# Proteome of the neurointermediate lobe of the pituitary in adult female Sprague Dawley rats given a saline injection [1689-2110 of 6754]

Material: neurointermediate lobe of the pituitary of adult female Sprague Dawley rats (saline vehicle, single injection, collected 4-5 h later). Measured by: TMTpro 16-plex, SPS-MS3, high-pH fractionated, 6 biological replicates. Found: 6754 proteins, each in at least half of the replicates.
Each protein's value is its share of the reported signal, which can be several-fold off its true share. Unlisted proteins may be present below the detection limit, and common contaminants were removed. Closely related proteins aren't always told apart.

6-phosphogluconolactonase (Pgls): 0.016%; E3 ubiquitin-protein ligase (Dtx3l): 0.016%; Serine hydroxymethyltransferase (Shmt2): 0.016%; Na(+)/H(+) exchange regulatory cofactor NHE-RF1 (Nherf1): 0.016%; Parvalbumin alpha (Pvalb): 0.016%; UDP-N-acetylglucosamine pyrophosphorylase 1-like 1 (Uap1l1): 0.016%; Glycerol-3-phosphate phosphatase (Pgp): 0.016%; WASH complex subunit 5 (Washc5): 0.016%; Prolactin regulatory element-binding protein (Preb): 0.016%; H2-K region expressed gene 2, rat orthologue (Pfdn6): 0.016%.
Golgin subfamily A member 2 (Golga2): 0.016%; Transcription factor A, mitochondrial (Tfam): 0.016%; COP9 signalosome complex subunit 1 (Gps1): 0.016%; Cytoglobin (Cygb): 0.016%; Protein phosphatase 1H (Ppm1h): 0.016%; Glioblastoma amplified sequence (Nipsnap2): 0.016%; VPS35 endosomal protein-sorting factor-like (Vps35l): 0.016%; Trafficking protein particle complex subunit 10 (Trappc10): 0.016%; Eukaryotic translation initiation factor 3, subunit M (Eif3m): 0.016%; Thyroid hormone receptor interactor 11 (Trip11): 0.016%.
Translationally-controlled tumor protein (Tpt1): 0.016%; WD repeat domain 47 (Wdr47): 0.016%; RCG54895, isoform CRA_a (Reck): 0.016%; Phenylalanine--tRNA ligase alpha subunit (Farsa): 0.016%; ADP-ribosylation factor-like protein 6 (Arl6): 0.016%; Phosphatidylinositol-3-phosphatase SAC1 (Sacm1l): 0.016%; Protein S100-G (S100g): 0.016%; Fragile X mental retardation syndrome-related protein 1 (Fxr1): 0.016%; Programmed cell death protein 4 (Pdcd4): 0.016%; Pyruvate dehydrogenase phosphatase regulatory subunit (Pdpr): 0.016%.
RNA-binding motif protein 39 (Rbm39): 0.016%; Apolipoprotein O (Apoo): 0.016%; BAG cochaperone 3 (Bag3): 0.016%; Tetratricopeptide repeat domain 1 (Ttc1): 0.016%; Beta-hexosaminidase subunit alpha (Hexa): 0.016%; Isochorismatase domain-containing protein 1 (LOC103694869): 0.016%; Mitochondrial fission regulator 2 (Mtfr2): 0.016%; Glutaredoxin-3 (Glrx3): 0.016%; Lactoylglutathione lyase (Glo1): 0.016%; Exocyst complex component Sec8 (Exoc4): 0.016%.
Ribosomal protein S7-like (LOC100362830): 0.016%; Adenosine 5'-monophosphoramidase HINT1 (Hint1): 0.016%; Phosphatidate cytidylyltransferase 2 (Cds2): 0.016%; Sepiapterin reductase (Spr): 0.016%; Protein PRRC2A (Prrc2a): 0.016%; U4/U6.U5 tri-snRNP-associated protein 1 (Sart1): 0.016%; Eukaryotic translation initiation factor 3 subunit G (Eif3g): 0.016%; Histone H2A (H2afv): 0.016%; Short-chain-specific acyl-CoA dehydrogenase, mitochondrial (Acads): 0.016%; DOP1 leucine zipper-like protein B (Dop1b): 0.016%.
Heterogeneous nuclear ribonucleoprotein F (Hnrnpf): 0.016%; Leucine-rich repeat-containing protein 59 (Lrrc59): 0.015%; Proteasome subunit beta type-3 (Psmb3): 0.015%; PAT complex subunit CCDC47 (Ccdc47): 0.015%; PTPRF-interacting protein alpha 2 (Ppfia2): 0.015%; Nuclear protein localization protein 4 homolog (Nploc4): 0.015%; Paraspeckle component 1 (Pspc1): 0.015%; RAD21 cohesin complex component (Rad21): 0.015%; Exopolyphosphatase PRUNE1 (Prune1): 0.015%; Signal peptidase complex subunit 2 (Spcs2): 0.015%.
Methylcrotonoyl-CoA carboxylase subunit alpha, mitochondrial (Mccc1): 0.015%; Formin-binding protein 1-like (Fnbp1l): 0.015%; WD repeat-containing protein 44 (Wdr44): 0.015%; Ubiquitin specific protease 8 (Predicted) (Usp8): 0.015%; Transmembrane emp24 domain-containing protein 7 (Tmed7): 0.015%; Carboxypeptidase Q (Cpq): 0.015%; ATP-dependent (S)-NAD(P)H-hydrate dehydratase (Naxd): 0.015%; Endosome-lysosome-associated apoptosis and autophagy regulator family member 2 (Elapor2): 0.015%; Carnitine O-acetyltransferase (Crat): 0.015%; Membrane-associated phosphatidylinositol transfer protein 1 (Pitpnm1): 0.015%.
Anamorsin (Ciapin1): 0.015%; Solute carrier family 12 member 4 (Slc12a4): 0.015%; Mitogen-activated protein kinase 9 (Mapk9): 0.015%; Regulator of microtubule dynamics protein 1 (Rmdn1): 0.015%; ADP-ribosylation factor 5 (Arf5): 0.015%; Coiled-coil domain-containing protein 22 (Ccdc22): 0.015%; Isoamyl acetate-hydrolyzing esterase 1 homolog (Iah1): 0.015%; N-terminal kinase-like protein (Scyl1): 0.015%; Pyridine nucleotide-disulfide oxidoreductase domain-containing protein 2 (Pyroxd2): 0.015%; Annexin A7 (Anxa7): 0.015%.
Family with sequence similarity 169, member A (Fam169a): 0.015%; Transcription elongation factor A-like 3 (Tceal6): 0.015%; Arginyl-tRNA--protein transferase 1 (Ate1): 0.015%; Structural maintenance of chromosomes flexible hinge domain-containing 1 (Smchd1): 0.015%; DEXD/H-box helicase 58 (Ddx58): 0.015%; Protein SEC13 homolog (Sec13): 0.015%; Alpha-1-acid glycoprotein (Orm1): 0.015%; Similar to pyridoxal (pyridoxine, vitamin B6) kinase (RGD1566085): 0.015%; Nucleolar protein 58 (Nop58): 0.015%; Phosphatidylinositol transfer protein, cytoplasmic 1 (Pitpnc1): 0.015%.
Alpha-galactosidase (Gla): 0.015%; MAGE family member D2 (Maged2): 0.015%; Rho GTPase activating protein 5 (Arhgap5): 0.015%; Signal transducing adapter molecule 2 (Stam2): 0.015%; Ribosomal protein S12-like (LOC100364427): 0.015%; Large ribosomal subunit protein eL42 (Rpl36a): 0.015%; Large ribosomal subunit protein uL2 (Rpl8): 0.015%; Ras-related GTP-binding protein (Rragc): 0.015%; Coronin-7 (Coro7): 0.015%; Peripherin (Prph): 0.015%.
IST1 homolog (Ist1): 0.015%; Histidine-rich glycoprotein (Hrg): 0.015%; Glia maturation factor beta (Gmfb): 0.015%; 2-oxoisovalerate dehydrogenase subunit beta, mitochondrial (Bckdhb): 0.015%; Leucine-rich repeat and sterile alpha motif-containing 1 (Lrsam1): 0.015%; Syntaxin-7 (Stx7): 0.015%; Phospholipid hydroperoxide glutathione peroxidase (Gpx4): 0.015%; ATP-dependent RNA helicase DHX29 (Dhx29): 0.015%; Voltage-dependent L-type calcium channel subunit beta-3 (Cacnb3): 0.015%; Huntingtin (Htt): 0.015%.
Dystrobrevin, alpha (Dtna): 0.015%; Immediate early response 3-interacting protein 1 (Hdhd2): 0.015%; Acylphosphatase (Acyp1): 0.015%; Nuclear RNA export factor 1 (Nxf1): 0.015%; Very-long-chain enoyl-CoA reductase (Tecr): 0.015%; Outer kinetochore KNL1 complex subunit ZWINT (Zwint): 0.015%; Uridine 5'-monophosphate synthase (Umps): 0.015%; Small ribosomal subunit protein uS9 (Rps16): 0.015%; Fibronectin type III domain-containing 3C1 (Fndc3c1): 0.015%; ATP-binding cassette sub-family A member 2 (Abca2): 0.015%.
Beta-hexosaminidase subunit beta (Hexb): 0.015%; OX-2 membrane glycoprotein (Cd200): 0.015%; Phosphomannomutase 2 (Pmm2): 0.015%; Vacuolar protein sorting-associated protein 16 homolog (Vps16): 0.015%; Exocyst complex component 1 (Exoc1): 0.015%; Aly/REF export factor (Alyref): 0.015%; Paternally-expressed 3 (Peg3): 0.015%; ADP-sugar pyrophosphatase (Nudt5): 0.015%; ADP-ribosylhydrolase ARH1 (Adprh): 0.015%; Spectrin repeat-containing nuclear envelope protein 2 (Syne2): 0.015%.
Proteasome subunit alpha type-7 (Psma7): 0.015%; alpha-1,2-Mannosidase (Man1a2): 0.015%; Sister chromatid cohesion protein PDS5 homolog A (Pds5a): 0.015%; Lambda-crystallin homolog (Cryl1): 0.015%; UDP-glucose glycoprotein glucosyltransferase 2 (ENSRNOG00000063112): 0.015%; Synaptotagmin-2 (Syt2): 0.015%; Endoplasmic reticulum lectin 1 (Erlec1): 0.015%; Ras homolog family member G (Rhog): 0.015%; Phosphatidylinositol-binding clathrin assembly protein (Picalm): 0.015%; Receptor-type tyrosine-protein phosphatase alpha (Ptpra): 0.015%.
Ubiquitin-like modifier-activating enzyme 5 (Uba5): 0.015%; Glutathione S-transferase Mu 7 (Gstm7): 0.015%; Copine 3 (Cpne3): 0.015%; Integrin beta (Itgb4): 0.015%; Glutathione peroxidase 3 (Gpx3): 0.015%; Complement component receptor 1-like protein (Cr1l): 0.015%; Contactin-4 (Cntn4): 0.015%; Phosphatidylinositol 3,4,5-trisphosphate 5-phosphatase 2 (Inppl1): 0.015%; NADH dehydrogenase [ubiquinone] 1 beta subcomplex subunit 5, mitochondrial (Ndufb5): 0.015%; UBX domain protein 6 (Ubxn6): 0.015%.
Complement component C8 beta chain (C8b): 0.015%; Mitochondrial pyruvate carrier 2 (Mpc2): 0.015%; Poly (ADP-ribose) polymerase family, member 3 (Parp3): 0.015%; ATP-dependent DNA/RNA helicase DHX36 (Dhx36): 0.015%; Ubiquitin protein ligase E3A (Ube3a): 0.015%; LysM and putative peptidoglycan-binding domain-containing protein 1 (Lysmd1): 0.015%; Epiplakin 1 (Eppk1): 0.015%; Api5 protein (Api5): 0.015%; Engulfment and cell motility 1 (Elmo1): 0.015%; Family with sequence similarity 114, member A2 (Fam114a2): 0.015%.
5'-3' exoribonuclease (Xrn2): 0.015%; Syntaxin binding protein 3, isoform CRA_a (Stxbp3): 0.015%; Ubiquitin carboxyl-terminal hydrolase 19 (Usp19): 0.015%; NADH dehydrogenase [ubiquinone] iron-sulfur protein 5 (Ndufs5): 0.015%; Cysteine desulfurase, mitochondrial (Nfs1): 0.015%; La ribonucleoprotein 1, translational regulator (Larp1): 0.015%; WD repeat and FYVE domain-containing 3 (Wdfy3): 0.015%; NudC domain-containing 3 (Nudcd3): 0.015%; Retinol-binding protein 1 (Rbp1): 0.015%; Zinc finger ZZ-type and EF-hand domain-containing 1 (Zzef1): 0.015%.
Glutaredoxin-1 (Glrx): 0.015%; Glucosamine-6-phosphate deaminase 1 (Gnpda1): 0.015%; Prolactin (Prl): 0.015%; Host cell factor 1 (Hcfc1): 0.015%; RBR-type E3 ubiquitin transferase (Rnf14): 0.015%; Conserved oligomeric Golgi complex subunit 4 (Cog4): 0.015%; ADP-ribosylation factor GTPase-activating protein 3 (Arfgap3): 0.015%; NADH dehydrogenase [ubiquinone] 1 alpha subcomplex subunit 7 (Ndufa7): 0.015%; Armadillo repeat-containing protein 8 (Armc8): 0.015%; Protein-ribulosamine 3-kinase (Fn3krp): 0.015%.
Malignant T-cell-amplified sequence (Mcts1): 0.015%; NAD(P)H dehydrogenase [quinone] 1 (Nqo1): 0.015%; RAP1 GTPase-activating protein 2 (Rap1gap2): 0.014%; Perilipin 3 (Plin3): 0.014%; Serine/threonine-protein kinase A-Raf (Araf): 0.014%; Enhancer of rudimentary homolog (Erh): 0.014%; Taxilin alpha (Txlna): 0.014%; cAMP-dependent protein kinase catalytic subunit beta (Prkacb): 0.014%; Protein CASP (Cux1): 0.014%; Zinc-alpha-2-glycoprotein (Azgp1): 0.014%.
Dolichyl-diphosphooligosaccharide--protein glycotransferase (Stt3b): 0.014%; Alpha-1,6-mannosylglycoprotein 6-beta-N-acetylglucosaminyltransferase A (Mgat5): 0.014%; Ectonucleoside triphosphate diphosphohydrolase 1 (Entpd1): 0.014%; PRP4 pre-mRNA processing factor 4 homolog (Yeast) (Prpf4): 0.014%; Crystallin zeta-like 1 (Cryzl1): 0.014%; ADP-ribosylation factor 6 (Arf6): 0.014%; Diacylglycerol kinase theta (Dgkq): 0.014%; Pyrroline-5-carboxylate reductase 2 (Pycr2): 0.014%; Superkiller complex protein 8 (Skic8): 0.014%; 5'-nucleotidase, cytosolic III (Predicted), isoform CRA_b (Nt5c3a): 0.014%.
ATP-binding cassette sub-family F member 3 (Abcf3): 0.014%; Ganglioside-induced differentiation-associated protein 1-like 1 (Gdap1l1): 0.014%; Vacuolar protein sorting-associated protein 52 homolog (Vps52): 0.014%; Rho guanine nucleotide exchange factor 7 (Arhgef7): 0.014%; Amyloid beta precursor-like protein 1 (Aplp1): 0.014%; Transmembrane emp24 domain-containing protein 9 (Tmed9): 0.014%; 40S ribosomal protein S5 (Rps5): 0.014%; Large ribosomal subunit protein eL18 (Rpl18): 0.014%; CDKN2A-interacting protein (Cdkn2aip): 0.014%; Succinate dehydrogenase [ubiquinone] iron-sulfur subunit, mitochondrial (Sdhb): 0.014%.
26S proteasome non-ATPase regulatory subunit 4 (Psmd4): 0.014%; Histidine triad nucleotide-binding protein 2 (Hint2): 0.014%; rRNA 2'-O-methyltransferase fibrillarin (Fbl): 0.014%; NOVA alternative-splicing regulator 2 (Nova2): 0.014%; Protein FAM162A (Fam162a): 0.014%; Leucine-rich repeat-containing 40 (Lrrc40): 0.014%; 2-oxoisovalerate dehydrogenase subunit alpha, mitochondrial (Bckdha): 0.014%; G3BP stress granule assembly factor 1 (G3bp1): 0.014%; Nuclear ubiquitous casein and cyclin-dependent kinase substrate 1 (Nucks1): 0.014%; N(alpha)-acetyltransferase 50, NatE catalytic subunit (Naa50): 0.014%.
26S proteasome non-ATPase regulatory subunit 8 (Psmd8): 0.014%; Sorcin (Sri): 0.014%; HIV TAT specific factor 1 (Predicted) (Htatsf1): 0.014%; Serine/threonine-protein kinase BRSK2 (Brsk2): 0.014%; Treacle ribosome biogenesis factor 1 (Tcof1): 0.014%; Polypeptide N-acetylgalactosaminyltransferase 1 (Galnt1): 0.014%; Cathepsin Z (Ctsz): 0.014%; Proteasome subunit beta (Psmb1): 0.014%; Small ribosomal subunit protein eS19 (Rps19): 0.014%; KN motif and ankyrin repeat domains 4 (Kank4): 0.014%.
Solute carrier family 39 member 10 (Slc39a10): 0.014%; Cytochrome c-1 (Cyc1): 0.014%; Phytanoyl-CoA hydroxylase-interacting protein-like (Phyhipl): 0.014%; YLP motif-containing protein 1 (Ylpm1): 0.014%; Gephyrin (Gphn): 0.014%; RAB30, member RAS oncogene family (Rab30): 0.014%; Vacuolar protein sorting-associated protein 51 homolog (Vps51): 0.014%; Plexin B1 (Plxnb1): 0.014%; Protein SCAI (Scai): 0.014%; Nidogen-2 (Nid2): 0.014%.
Beta-glucuronidase (Gusb): 0.014%; Polysaccharide biosynthesis domain containing 1 (Pbdc1): 0.014%; LUC7-like (Luc7l): 0.014%; Plasma kallikrein (Klkb1): 0.014%; DIS3 homolog, exosome endoribonuclease and 3'-5' exoribonuclease (Dis3): 0.014%; RAN-binding protein 1 (Ranbp1): 0.014%; Proteasome 26S subunit, non-ATPase 14 (Psmd14): 0.014%; Transcription elongation regulator 1 (Tcerg1): 0.014%; Adenylyl cyclase-associated protein 2 (Cap2): 0.014%; ADP-ribose pyrophosphatase, mitochondrial (Nudt9): 0.014%.
F-BAR domain only protein 2 (Fcho2): 0.014%; eIF5-mimic protein 2 (Bzw1): 0.014%; Ariadne RBR E3 ubiquitin protein ligase 1 (Arih1): 0.014%; Ubiquitin protein ligase E3 component n-recognin 2 (Ubr2): 0.014%; Serine/threonine-protein kinase OSR1 (Oxsr1): 0.014%; FAD synthase (Flad1): 0.014%; Tripeptidyl-peptidase 1 (Tpp1): 0.014%; Mannose-1-phosphate guanylyltransferase regulatory subunit alpha (Gmppa): 0.014%; Guanine nucleotide-binding protein G(z) subunit alpha (Gnaz): 0.014%; Aflatoxin B1 aldehyde reductase member 2 (Akr7a2): 0.014%.
V-type proton ATPase subunit D (Atp6v1d): 0.014%; Collagen type XXVIII alpha 1 chain (Col28a1): 0.014%; TIP41-like protein (Tiprl): 0.014%; Tuberin (Tsc2): 0.014%; Nucleoporin 133 (Nup133): 0.014%; Glutathione S-transferase theta-2 (Gstt2): 0.014%; Supervillin (Svil): 0.014%; Vacuolar protein sorting-associated protein 29 (Vps29): 0.014%; E3 ubiquitin-protein ligase BRE1B (Rnf40): 0.014%; Ubiquitin-like protein 4A (Ubl4a): 0.014%.
Sema domain, immunoglobulin domain (Ig), short basic domain, secreted, (Semaphorin) 3E (Predicted) (Sema3e): 0.014%; Neuronal pentraxin receptor (Nptxr): 0.014%; Cysteine-rich protein 2 (Crip2): 0.014%; Phosphatidylserine lipase ABHD16A (Abhd16a): 0.014%; Protein FAM3C (Fam3c): 0.014%; Charged multivesicular body protein 4B (Chmp4b): 0.014%; Complexin-2 (Cplx2): 0.014%; CTP synthase 2 (Ctps2): 0.014%; Testin (Tes): 0.014%; Canopy FGF-signaling regulator 3 (Cnpy3): 0.014%.
RNA-binding motif protein 26 (Rbm26): 0.014%; BCAS3, microtubule-associated cell migration factor (Bcas3): 0.014%; Prefoldin subunit 2 (Pfdn2): 0.014%; Serine/threonine-protein kinase PRP4 homolog (Prpf4b): 0.014%; Heterogeneous nuclear ribonucleoprotein H2 (Hnrnph2): 0.014%; Plakophilin-2 (Pkp2): 0.014%; Threonine--tRNA ligase, mitochondrial (Tars2): 0.014%; Lectin, mannose-binding 2-like (LOC120094667): 0.014%; RNA-binding motif protein 25 (Rbm25): 0.014%; Nuclear pore complex protein Nup54 (Nup54): 0.014%.
Mitogen-activated protein kinase kinase 4 (Map2k4): 0.014%; Ras-related protein Rab-12 (Rab12): 0.014%; Metadherin, isoform CRA_a (Mtdh): 0.014%; COMM domain-containing protein 3 (Commd3): 0.014%; Alkaline phosphatase, tissue-nonspecific isozyme (Alpl): 0.014%; Vacuolar protein sorting 4 homolog B (Vps4b): 0.014%; Lysosome membrane protein 2 (Scarb2): 0.013%; Synaptobrevin homolog YKT6 (Ykt6): 0.013%; Apolipoprotein O-like (Apool): 0.013%; Inorganic diphosphatase (Ppa2): 0.013%.
Synaptic vesicle glycoprotein 2B (Sv2b): 0.013%; Isocitrate dehydrogenase (Idh3g): 0.013%; tRNA (34-2'-O)-methyltransferase regulator WDR6 (Wdr6): 0.013%; RCG53953, isoform CRA_a (LOC103690005): 0.013%; Cytochrome c oxidase subunit 5A, mitochondrial (Cox5a): 0.013%; 60S ribosomal protein L11 (Rpl11): 0.013%; Large ribosomal subunit protein eL32 (Rpl32): 0.013%; Putative phospholipase B-like 2 (Plbd2): 0.013%; Caprin-1 (Caprin1): 0.013%; Laminin subunit alpha 1 (Lama1): 0.013%.
Xaa-Pro dipeptidase (Pepd): 0.013%; Histocompatibility minor 13 (Hm13): 0.013%; Cellular retinoic acid-binding protein 1 (Crabp1): 0.013%; Centromere/kinetochore protein zw10 homolog (Zw10): 0.013%; Translin-associated protein X (Tsnax): 0.013%; Erythrocyte membrane protein band 4.1 (Epb41): 0.013%; Volume-regulated anion channel subunit LRRC8D (Lrrc8d): 0.013%; Lys-63-specific deubiquitinase BRCC36 (Brcc3): 0.013%; EH domain-containing protein 3 (Ehd3): 0.013%; Na(+)/H(+) exchange regulatory cofactor NHE-RF2 (Slc9a3r2): 0.013%.
Phosphatidylinositol transfer protein beta isoform (Pitpnb): 0.013%; RNA polymerase II-associated protein 3 (Rpap3): 0.013%; Beta-synuclein (Sncb): 0.013%; DnaJ homolog subfamily B member 9 (Dnajb9): 0.013%; Chitinase domain-containing protein 1 (Chid1): 0.013%; Exonuclease 3'-5' domain-containing 2 (Exd2): 0.013%; Zinc finger protein 638 (Zfp638): 0.013%; Rho GDP dissociation inhibitor beta (Arhgdib): 0.013%; Coactosin-like protein (Cotl1): 0.013%; Deoxyguanosine kinase (Dguok): 0.013%.
Synapsin-3 (Syn3): 0.013%; Nuclear receptor coactivator 7 (Ncoa7): 0.013%; Cytoplasmic FMR1-interacting protein (Cyfip1): 0.013%; FACT complex subunit SSRP1 (Ssrp1): 0.013%; Similar to RIKEN cDNA 1110059P08 (Vta1): 0.013%; Sidoreflexin (Sfxn1): 0.013%; Ig-like domain-containing protein (AABR07060872.1): 0.013%; Syntaxin-12 (Stx12): 0.013%; FUS RNA-binding protein (Fus): 0.013%; Beta-mannosidase (Manba): 0.013%.
Importin subunit alpha (Kpna3): 0.013%; Multimerin 2 (Mmrn2): 0.013%; Choline dehydrogenase, mitochondrial (Chdh): 0.013%; FERM domain-containing kindlin 3 (Fermt3): 0.013%; IQ motif and SEC7 domain-containing protein 1 (Iqsec1): 0.013%; COP9 signalosome complex subunit 6 (Cops6): 0.013%; NEDD8-activating enzyme E1 regulatory subunit (Nae1): 0.013%; Arsenite methyltransferase (As3mt): 0.013%; NLR family member X1 (Nlrx1): 0.013%; Splicing factor 45 (Rbm17): 0.013%.
Tyrosine-protein phosphatase non-receptor type 12 (Ptpn12): 0.013%; SET-binding factor 1 (Sbf1): 0.013%; Secernin 3 (Scrn3): 0.013%; MYC-binding protein 2 (Mycbp2): 0.013%; Mago homolog B, exon junction complex subunit (Magohb): 0.013%; Fam91a1 protein (Fam91a1): 0.013%; SWI/SNF-related matrix-associated actin-dependent regulator of chromatin subfamily E member 1 (Smarce1): 0.013%; CDGSH iron sulfur domain 3 (Cisd3): 0.013%; 26S proteasome non-ATPase regulatory subunit 9 (Psmd9): 0.013%; Pre-B-cell leukemia transcription factor-interacting protein 1 (Pbxip1): 0.013%.
Alpha-L-fucosidase (Fuca1): 0.013%; UPF2, regulator of nonsense mediated mRNA decay (Upf2): 0.013%; Phosphoglucomutase 2-like 1 (Pgm2l1): 0.013%; Disks large homolog 4 (Dlg4): 0.013%; Anaphase-promoting complex subunit 1 (Anapc1): 0.013%; Dual specificity mitogen-activated protein kinase kinase 2 (Map2k2): 0.013%; DnaJ homolog subfamily C member 10 (Dnajc10): 0.013%; Small ribosomal subunit protein eS8 (Rps8): 0.013%; Cytochrome c oxidase subunit 7A2-like (Cox7a2l): 0.013%; Spermatogenesis-defective protein 39 homolog (Vipas39): 0.013%.
28 kDa heat- and acid-stable phosphoprotein (Pdap1): 0.013%; Neuroplastin (Nptn): 0.013%; Guanine nucleotide-binding protein subunit beta-5 (Gnb5): 0.013%; Membrane-associated guanylate kinase, WW and PDZ domain-containing protein 1 (Magi1): 0.013%; Ataxin 2-like (Atxn2l): 0.013%; LIM and calponin homology domains 1 (Limch1): 0.013%; F-actin-capping protein subunit beta (Capzb): 0.013%; RAN-binding protein 3 (Ranbp3): 0.013%; 5'-AMP-activated protein kinase subunit beta-1 (Prkab1): 0.013%; CCCTC-binding factor, isoform CRA_a (Ctcf): 0.013%.
Nucleolar transcription factor 1 (Ubtf): 0.013%; Drebrin (Dbn1): 0.013%; O-acyltransferase-like (Oacyl): 0.013%; Phytanoyl-CoA hydroxylase-interacting protein (Phyhip): 0.013%; Delta-aminolevulinic acid dehydratase (Alad): 0.013%; GDP-L-fucose synthase (Tsta3): 0.013%; Legumain (Lgmn): 0.013%; Keratin complex 2, basic, gene 7, isoform CRA_a (Krt7): 0.013%; SCY1-like pseudokinase 2 (Scyl2): 0.013%; Eukaryotic translation initiation factor 1 (Eif1): 0.013%.
RAS protein activator like 1 (GAP1 like) (Predicted) (Rasal1): 0.013%; Protein FAM98A (Fam98a): 0.013%; Protein disulfide isomerase Creld1 (Creld1): 0.013%; 3-phosphoinositide-dependent protein kinase 1 (Pdpk1): 0.013%; Replication protein A subunit (Rpa1): 0.013%; Cytochrome b-c1 complex subunit 6, mitochondrial (Uqcrh): 0.013%; Receptor expression-enhancing protein 5 (Reep5): 0.013%; SUMO-conjugating enzyme UBC9 (LOC102553386): 0.013%; RCG37273, isoform CRA_a (Uqcc1): 0.013%; Zinc finger protein 37 (Zfp37): 0.013%.
Zyxin (Zyx): 0.013%; Enoyl-CoA delta isomerase 2 (Eci2): 0.013%; Leucine-rich repeat-containing protein 57 (Lrrc57): 0.013%; Sidekick cell adhesion molecule 2 (Sdk2): 0.013%; CLPTM1 regulator of GABA type A receptor forward-trafficking (Clptm1): 0.013%; Heterogeneous nuclear ribonucleoprotein L-like (Hnrnpll): 0.013%; Kinesin family member 3a (Kif3a): 0.013%; Mitochondrial fission 1 protein (Fis1): 0.013%; Interferon-induced GTP-binding protein Mx2 (Mx2): 0.013%; Small ribosomal subunit protein uS19 (Rps15): 0.013%.
CDK5 regulatory subunit-associated protein 3 (Cdk5rap3): 0.013%; Nuclear pore complex protein Nup88 (Nup88): 0.013%; Peptidyl-prolyl cis-trans isomerase G (Ppig): 0.013%; Hamartin (Tsc1): 0.013%; Signal recognition particle subunit SRP68 (Srp68): 0.013%; Cleavage and polyadenylation specificity factor subunit 5 (Nudt21): 0.013%; Hydroxyacylglutathione hydrolase, mitochondrial (Hagh): 0.013%; Ankyrin repeat and KH domain-containing 1 (Ankhd1): 0.013%; Integrin subunit alpha 3 (Itga3): 0.013%; Tropomyosin alpha-4 chain (Tpm4): 0.013%.
Cytospin-A (Specc1l): 0.013%; Kininogen 2 (Kng2): 0.013%.